# Crypt regions versus smooth muscle layer in mouse small intestine (rows 1–225 of 450)

Paneth cell-rich crypt bases and the smooth muscle layer were laser-microdissected from stained frozen sections of mouse small intestine and compared by label-free proteomics. The comparison sets secretory epithelium against the muscularis, which also contains enteric neurons and glia.

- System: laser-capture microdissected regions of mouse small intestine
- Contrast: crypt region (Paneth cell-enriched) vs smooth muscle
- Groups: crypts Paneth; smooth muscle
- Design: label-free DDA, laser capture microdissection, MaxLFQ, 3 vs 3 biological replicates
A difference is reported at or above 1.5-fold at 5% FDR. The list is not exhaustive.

Of 959 proteins compared, 240 were higher and 210 lower in “crypts Paneth” than in “smooth muscle”.

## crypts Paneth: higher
Mptx1 [Q8R1M8]: 84x; Jchain [P01592]: 21x; Bpnt2 [Q80V26]: 18x; Mal2 [Q8BI08]: 18x; Galnt7 [Q80VA0]: 17x; Defa9 [P50707]: 16x; Defa29 [P17533]: 15x; Rps26 [P62855]: 13x; Itln1 [O88310]: 12x; Nup210 [Q9QY81]: 11x; Ssr4 [Q62186]: 11x; Defa3 [P28310]: 11x; Defa24 [Q5G865]: 11x; Man2a1 [P27046]: 11x; Agr2 [O88312]: 10x; Rps3a [P97351]: 9.6x; Cdh1 [P09803]: 9.2x; Srpra [Q9DBG7]: 8.9x; B4galnt1 [Q09200]: 8.8x.
Tmed10 [Q9D1D4]: 8.8x; Olfm4 [Q3UZZ4]: 8.7x; Mogs [Q80UM7]: 8.7x; Sec61a1 [P61620]: 8.4x; Golm1 [Q91XA2]: 7.9x; Sec11c [Q9D8V7]: 7.7x; Epcam [Q99JW5]: 7.6x; Rps17 [P63276]: 7.6x; Srp68 [Q8BMA6]: 7.5x; Ssr1 [Q9CY50]: 7.2x; Npm1 [Q61937]: 7x; Muc13 [P19467]: 7x; Tram1 [Q91V04]: 6.9x; Cdh17 [Q9R100]: 6.9x; Lrrc59 [Q922Q8]: 6.7x; Nucb2 [P81117]: 6.6x; Txnrd1 [Q9JMH6]: 6.5x; Rpl5 [P47962]: 6.3x; Os9 [Q8K2C7]: 6.3x.
Gdpd1 [Q9CRY7]: 6.2x; H2ax [P27661]: 6.2x; Slc25a10 [Q9QZD8]: 6.1x; Pon3 [Q62087]: 6.1x; Lyz1 [P17897]: 6x; Arfip1 [G5E8V9]: 6x; Tspan8 [Q8R3G9]: 6x; Hm13 [Q9D8V0]: 5.9x; Cad [B2RQC6]: 5.9x; Myo5b [P21271]: 5.9x; Erp44 [Q9D1Q6]: 5.7x; Supt16h [Q920B9]: 5.7x; Atp6v0a2 [P15920]: 5.7x; Rab3d [P35276]: 5.6x; Rplp0 [P14869]: 5.3x; Rpl23a [P62751]: 5.2x; Rplp2 [P99027]: 5.2x; Tm9sf2 [P58021]: 5.2x; Top2a [Q01320]: 5.2x.
Rpl9 [P51410]: 5.2x; Eftud2 [O08810]: 5.1x; Srprb [P47758]: 5.1x; Lgals4 [Q8K419]: 5x; Rpl23 [P62830]: 5x; Defa23 [Q5G866]: 5x; Itga2 [Q62469]: 4.9x; Golga2 [Q921M4]: 4.9x; Ptbp1 [P17225]: 4.8x; B4galnt2 [Q09199]: 4.8x; Gnai3 [Q9DC51]: 4.7x; Sec11a [Q9R0P6]: 4.6x; Rpl11 [Q9CXW4]: 4.5x; P4hb [P09103]: 4.5x; H2ac20 [Q64523]: 4.5x; Rps24 [P62849]: 4.5x; Prxl2a [Q9CYH2]: 4.4x; Smc3 [Q9CW03]: 4.4x; Spcs3 [Q6ZWQ7]: 4.3x.
Mybbp1a [Q7TPV4]: 4.3x; Rpn2 [Q9DBG6]: 4.2x; Ganab [Q8BHN3]: 4.2x; Krt18 [P05784]: 4.2x; Txndc5 [Q91W90]: 4.1x; Rpl4 [Q9D8E6]: 4x; Rpl3 [P27659]: 3.9x; Tra2b [P62996]: 3.9x; Rpl6 [P47911]: 3.8x; Ctnna1 [P26231]: 3.8x; Rpl14 [Q9CR57]: 3.8x; Ddost [O54734]: 3.8x; Rmdn3 [Q3UJU9]: 3.7x; Srsf7 [Q8BL97]: 3.7x; Krt8 [P11679]: 3.7x; Rnh1 [Q91VI7]: 3.6x; Rpsa [P14206]: 3.6x; H3c2 [P84228]: 3.6x; H2-K1 [P01901]: 3.6x.
H2ac4 [C0HKE1]: 3.6x; Plvap [Q91VC4]: 3.6x; Epx [P49290]: 3.5x; Tpd52 [Q62393]: 3.5x; Myh9 [Q8VDD5]: 3.5x; Tmed5 [Q9CXE7]: 3.5x; Ddrgk1 [Q80WW9]: 3.5x.

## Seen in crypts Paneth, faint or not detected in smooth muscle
Cgref1 [Q8R1U2]: 3/3 replicates; Itpr3 [P70227]: 3/3 replicates; Cnnm4 [Q69ZF7]: 3/3 replicates; Srsf3 [P84104]: 3/3 replicates; Sptlc2 [P97363]: 3/3 replicates; Dsg2 [O55111]: 3/3 replicates; Cstf2 [Q8BIQ5]: 3/3 replicates; Faah [O08914]: 3/3 replicates; Igkv5-48 [P01642]: 3/3 replicates; Cgn [P59242]: 3/3 replicates; Smdt1 [Q9DB10]: 3/3 replicates; Aadac [Q99PG0]: 3/3 replicates; Ap1g2 [O88512]: 3/3 replicates; Kiaa0319l [Q8K135]: 3/3 replicates.

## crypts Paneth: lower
Niban1 [Q3UW53]: 130x; Bag2 [Q91YN9]: 47x; Capn2 [O08529]: 46x; Synm [Q70IV5]: 35x; Mylk [Q6PDN3]: 35x; Plin4 [O88492]: 33x; Slc25a31 [Q3V132]: 28x; Rbpms [Q9WVB0]: 28x; Lpp [Q8BFW7]: 27x; Pfkp [Q9WUA3]: 26x; Pgm5 [Q8BZF8]: 25x; Tagln [P37804]: 25x; Jph2 [Q9ET78]: 23x; Dctn2 [Q99KJ8]: 22x.
Sorbs1 [Q62417]: 20x; Hspb1 [P14602]: 18x; Maob [Q8BW75]: 18x; Des [P31001]: 18x; Pdlim3 [O70209]: 18x; Glud1 [P26443]: 17x; Dmpk [P54265]: 16x; Pdlim7 [Q3TJD7]: 16x; Hspa2 [P17156]: 16x; Cnn1 [Q08091]: 15x; Sntg2 [Q925E0]: 15x; Stim1 [P70302]: 14x; Gng2 [P63213]: 14x; Kank2 [Q8BX02]: 14x.
Myh11 [O08638]: 13x; Palld [Q9ET54]: 13x; Gnao1 [P18872]: 13x; Slc25a4 [P48962]: 13x; Ilvbl [Q8BU33]: 13x; Gsn [P13020]: 12x; Ppp1r12b [Q8BG95]: 12x; Hk1 [P17710]: 12x; Irag1 [Q9WUX5]: 12x; Tradd [Q3U0V2]: 11x; Slmap [Q3URD3]: 11x; Smtn [Q921U8]: 11x; Flna [Q8BTM8]: 11x; Dmd [P11531]: 11x.
Ina [P46660]: 11x; Myl9 [Q9CQ19]: 10x; Atp2b4 [Q6Q477]: 10x; Acta2 [P62737]: 10x; Synpo2 [Q91YE8]: 10x; Pdlim1 [O70400]: 9.8x; Uqcrc2 [Q9DB77]: 9.6x; Slc51b [Q80WK2]: 9.6x; Cav1 [P49817]: 9.5x; Prph [P15331]: 9.4x; Xdh [Q00519]: 9.3x; Itga5 [P11688]: 9.2x; Bag3 [Q9JLV1]: 8.9x; Tpm2 [P58774]: 8.8x.
Mep1b [Q61847]: 8.3x; Slc2a4 [P14142]: 8x; Cspg4 [Q8VHY0]: 7.9x; Pygb [Q8CI94]: 7.6x; Dtna [Q9D2N4]: 7.5x; Tpm1 [P58771]: 7.4x; Mcam [Q8R2Y2]: 7x; Cast [P51125]: 7x; Col4a2 [P08122]: 7x; Vcl [Q64727]: 7x; Map4 [P27546]: 6.9x; Sucla2 [Q9Z2I9]: 6.9x; Fn1 [P11276]: 6.9x; Aldh1a1 [P24549]: 6.8x.
Cacna2d1 [O08532]: 6.8x; Svil [Q8K4L3]: 6.7x; Fhl1 [P97447]: 6.5x; Dnajb4 [Q9D832]: 6.4x; Gucy1b1 [O54865]: 6.2x; Flnc [Q8VHX6]: 6.2x; Flot2 [Q60634]: 6.1x; Ppp1cb [P62141]: 5.9x; Myl6 [Q60605]: 5.8x; Aco2 [Q99KI0]: 5.8x; Etfa [Q99LC5]: 5.8x; Tubb6 [Q922F4]: 5.8x; Sun2 [Q8BJS4]: 5.7x; Actn1 [Q7TPR4]: 5.5x.
Ndufc2 [Q9CQ54]: 5.5x; Tgfb1i1 [Q62219]: 5.4x; Ppp1r12a [Q9DBR7]: 5.3x; Ehd2 [Q8BH64]: 5.3x; Ywhah [P68510]: 5.3x; Ndufb4 [Q9CQC7]: 5x; Camk2g [Q923T9]: 5x; Slc16a1 [P53986]: 4.8x; Nptn [P97300]: 4.8x; Ppp1r12c [Q3UMT1]: 4.8x; Map1b [P14873]: 4.8x; Ckb [Q04447]: 4.7x; Sntb2 [Q61235]: 4.7x; Cavin1 [O54724]: 4.6x.
Tln1 [P26039]: 4.6x; Pde5a [Q8CG03]: 4.6x; Acadvl [P50544]: 4.6x; Tln2 [Q71LX4]: 4.4x; Cox5b [P19536]: 4.4x.

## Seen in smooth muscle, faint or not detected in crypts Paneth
Snx5 [Q9D8U8]: 3/3 replicates; Usp5 [P56399]: 3/3 replicates; Ank2 [Q8C8R3]: 3/3 replicates; Gfap [P03995]: 3/3 replicates; Zyx [Q62523]: 3/3 replicates; Slc34a2 [Q9DBP0]: 3/3 replicates.

Crypts show higher epithelial and secretory-pathway proteins: E-cadherin, EpCAM, the stem-cell marker olfactomedin-4, alpha-defensins, translocon and glycosylation enzymes, and intelectin-1a. The immunoglobulin J chain and a kappa variable region point to IgA plasma cells in the adjacent lamina propria. On the muscle side, contractile proteins such as desmin, calponin-1, transgelin and myosin light chain kinase are higher, and GFAP was detected only there, consistent with enteric glia in the muscle layer. The three samples per region are repeat dissections, which may come from the same animal rather than from independent mice.